**3-Dehydrosphinganine**

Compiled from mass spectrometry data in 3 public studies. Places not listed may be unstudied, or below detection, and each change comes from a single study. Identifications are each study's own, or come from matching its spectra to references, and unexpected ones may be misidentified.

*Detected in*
fruit (Eriobotrya japonica): 1 study
kidney (Mus musculus): 1 study
cultured cells (Trypanosoma brucei brucei): 1 study